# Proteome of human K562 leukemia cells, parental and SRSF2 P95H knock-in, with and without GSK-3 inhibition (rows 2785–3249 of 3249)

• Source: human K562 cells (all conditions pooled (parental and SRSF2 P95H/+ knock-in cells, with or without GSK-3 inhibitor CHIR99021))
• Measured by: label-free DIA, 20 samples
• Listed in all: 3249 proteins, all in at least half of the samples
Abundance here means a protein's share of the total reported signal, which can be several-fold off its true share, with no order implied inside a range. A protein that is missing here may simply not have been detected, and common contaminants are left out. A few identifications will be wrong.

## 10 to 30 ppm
• ABCC4
• ABL1
• ABRAXAS2
• ACAP2
• ACO1
• ACSS2
• ADNP
• ADPGK
• AGAP3
• AKAP1
• AKAP8
• AKAP8L
• ALG1
• ALKBH5
• ANAPC5
• ANKZF1
• APMAP
• ARHGAP35
• ARID1B
• ARL15
• ARR3
• ARRB1
• ASAH1
• ASCC1
• ASF1A
• ATAD2
• ATG4B
• ATG5
• ATP2B4
• ATP6V0A2
• ATXN2
• AURKB
• AVL9
• B2M
• BAG4
• BAZ1A
• BCL10
• BCS1L
• C19orf47
• CASP6
• CCDC22
• CCNB2
• CCNH
• CDC16
• CDC40
• CDCA2
• CDKN2AIP
• CENPF
• CERT1
• CHCHD4
• CHCHD5
• CHEK1
• CIZ1
• CLK2
• COG8
• COMMD3
• COMMD9
• COPS7A
• COPS7B
• CORO2A
• CPPED1
• CPT2
• CPTP
• CTSA
• CUSTOS
• CYB5R4
• CYP20A1
• DCTN3
• DEF6
• DHODH
• DHRS1
• DHX29
• DHX40
• DHX57
• DHX8
• DMAP1
• DNAJC13
• DNAJC6
• DPH1
• EHBP1L1
• EHMT1
• ELL
• EMC3
• EML3
• EPHB4
• EPPK1
• ERAP1
• ERCC2
• ESF1
• EXOSC1
• EXOSC3
• EZH2
• FAM91A1
• FBXO4
• FBXO5
• FECH
• FLCN
• FTSJ1
• FUNDC2
• FXR2
• GAK
• GLE1
• GLG1
• GMPPA
• GMPPB
• GNAQ
• GNPNAT1
• GOLPH3
• GTF2B
• GTF2H1
• GTF2H4
• GUF1
• GUSB
• HARS2
• HEATR5B
• HELLS
• HERC2
• HMGCL
• HMGN5
• HNRNPLL
• HS2ST1
• HSD17B12
• HYPK
• INTS1
• INTS13
• INTS4
• INTS7
• ITCH
• KIF20A
• KIF21A
• KIF23
• KIN
• KMT2D
• KNSTRN
• KRI1
• L2HGDH
• LANCL2
• LCP2
• LIMA1
• LNPK
• LRRFIP1
• MAD1L1
• MAGEA6
• MAP1S
• MAP2K1
• MAP3K4
• MAPK8
• MAPRE2
• MARCHF5
• MARS2
• MAVS
• MCCC1
• MCM3AP
• MCRIP1
• MCRIP2
• MECP2
• MED14
• MED15
• MED17
• MEMO1
• METTL2B
• MICALL2
• MORF4L2
• MPZL1
• MRPL11
• MRPL44
• MRPL9
• MRPS35
• MTHFR
• MYD88
• MYO18A
• MYO1C
• MYO1D
• NCOR1
• NDC1
• NDRG2
• NDUFA10
• NDUFB9
• NDUFV1
• NECTIN2
• NEK9
• NELFE
• NFATC2IP
• NFYB
• NHLRC2
• NKAP
• NME3
• NOA1
• NSL1
• NSMCE3
• NUCB1
• NUDCD3
• NUDT16
• ODR4
• OPLAH
• ORC4
• OSBPL6
• OSTF1
• PARVB
• PAXX
• PBRM1
• PCCB
• PCYOX1
• PDS5B
• PEA15
• PEF1
• PFKFB2/PFKFB4
• PHF23
• PIK3CB
• PIK3R4
• PITPNB
• POLR2D
• POLR3C
• POLR3E
• PPFIA2
• PPP2R5E
• PPP4R3B
• PRCC
• PREPL
• PRKAR1A
• PRKD2
• PRPF39
• PRUNE1
• PSIP1
• PSTPIP2
• PURB
• QRICH1
• QRSL1
• RAB11FIP1
• RAB24
• RABGEF1
• RABGGTB
• RAD9A
• RALA
• RANBP9
• RAP1A
• RB1
• RBM26
• RBM33
• RBM45
• REPIN1
• REPS1
• RGS10
• RNASET2
• RNF113A
• RNF126
• RNF40
• RPP25
• SAMD4B
• SCAF11
• SCAF8
• SCARB2
• SCD
• SCML2
• SEC16A
• SELENOO
• SEPTIN8
• SETD1A
• SETD3
• SH3GLB2
• SHCBP1
• SIPA1
• SLC12A7
• SLC12A9
• SLC38A1
• SLC39A14
• SLC4A2
• SMARCAD1
• SNX17
• SP100
• SPART
• SPATS2L
• SPR
• SPTAN1
• SQLE
• STAG1
• STEAP3
• STX18
• SZRD1
• TARS2
• TBC1D10B
• TBC1D23
• TBC1D24
• TBC1D5
• TERF2IP
• TFAP4
• THADA
• TIMM17A
• TIMMDC1
• TJP2
• TKFC
• TLCD4
• TLE3
• TMEM106B
• TMEM167B
• TMTC3
• TNFRSF8
• TOM1
• TOMM22
• TOP3A
• TOP3B
• TOPBP1
• TPRKB
• TRABD
• TRIM24
• TRIM27
• TRUB2
• TSG101
• TSPAN14
• TXN2
• UBE2O
• UBE2R2
• UBE3C
• UBP1
• UBQLN1
• UBQLN2
• UBR3
• UGDH
• URGCP
• USP34
• UTP11
• VIRMA
• VPS13C
• VPS33A
• VPS35L
• VPS37B
• VPS50
• VPS53
• WAPL
• WASHC2A/WASHC2C
• WDFY1
• WDR11
• WDR33
• WDR48
• XIAP
• XPO4
• YLPM1
• YTHDC2
• ZC3H7B

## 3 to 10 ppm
• ACTR10
• AKAP9
• ANKRD13A
• ANXA6
• AP5B1
• ARAF
• ARHGEF7
• ASPSCR1
• ATG9A
• ATP2C1
• ATP6AP2
• CBR3/CBR1
• CCDC88A
• CDAN1
• CDKN1C
• CLN6
• CNOT11
• CNST
• CORO1A
• CRK
• DNA2
• DYNC1LI2
• EARS2
• ECD
• ELOVL1
• ELP4
• EP400
• EXOC1
• FAM120B
• FKBP15
• FMNL1
• FRYL
• GIPC1
• GOSR2
• GPAT4
• HAUS6
• HEATR6
• HERC4
• HMGN4/HMGN2
• HSF1
• HTT
• ID1
• INTS14
• KBTBD2
• KIAA2013
• KIF5C
• KNOP1
• LENG8
• LRIF1
• LRRC41
• MEAK7
• METTL3
• MIA3
• MNAT1
• MPHOSPH8
• MRPS31
• MTMR6
• NAA20
• NADK2
• NAGLU
• NBEAL2
• NDOR1
• NEDD4L
• NF1
• NFS1
• OTUD4
• PAPSS1
• PCLAF
• PEX19
• PIEZO1
• PIGS
• PIK3C2A
• PITPNA
• PLD6
• PLXNA1
• POU2F1
• PPP1R9B
• PRCP
• PXN
• RARS2
• RCSD1
• RILPL1
• RINT1
• RSF1
• SCAF1
• SETD2
• SETMAR
• SFT2D3
• SIL1
• SINHCAF
• SLC30A7
• SMARCD2
• SNAPIN
• SP1
• SPEN
• SRD5A3
• STAT2
• STK24
• STRN4
• SUN1
• TAF5
• TRAF4
• TRIP11
• TUT7
• USP19
• VPS28
• WBP2
• WDR44
• WDR55
• WDR62
• WIZ
• WWP2
• ZC3H13
• ZMYM3
• ZNF281
• ZWINT

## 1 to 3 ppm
• AFG2B
• ARFIP2
• HECTD1
• KCMF1
• PDHX
• PYCR3
• SPATS2
• VPS26C

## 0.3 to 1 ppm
• SLC27A2
• ZNF787